Title: DDX24, ATP-dependent RNA helicase, Gallus gallus

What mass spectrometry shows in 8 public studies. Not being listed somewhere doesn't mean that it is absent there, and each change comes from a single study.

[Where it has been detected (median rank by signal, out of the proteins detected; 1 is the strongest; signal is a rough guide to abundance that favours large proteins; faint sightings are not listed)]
- midbrain [no. 1200 of 5800 (1 study)]
- DT40 cells [no. 1300 of 5100 (2 studies, 1100 to 1500)]
- chondrogenic micromass culture [no. 1800 of 5900 (1 study)]
- bursa of Fabricius (Gallus gallus with Reticuloendotheliosis virus) [no. 2100 of 5600 (1 study)]
- liver [no. 3000 of 5300 (1 study)]

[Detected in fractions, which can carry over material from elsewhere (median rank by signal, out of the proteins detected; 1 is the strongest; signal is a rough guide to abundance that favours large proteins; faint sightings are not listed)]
- DT40 cells, chromatin [no. 47 of 4200 (1 study)]
- cultured cells, chromosome scaffold [no. 45 of 300 (1 study)]

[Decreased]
- day 15 vs day 1 of chondrogenic culture [chondrogenic micromass cultures from chicken embryonic limb bud chondroprogenitor cells]: 2.1x (n=3)
- day 6 vs day 1 of chondrogenic culture [chondrogenic micromass cultures from chicken embryonic limb bud chondroprogenitor cells]: 3.2x (n=3)

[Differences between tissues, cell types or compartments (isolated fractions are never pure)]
- migrasomes (collagen) vs cell body [Gallus gallus embryo cells]: 1.8x lower (n=3)
- migrasomes (trypsin) vs cell body [Gallus gallus embryo cells]: 1.7x lower (n=2)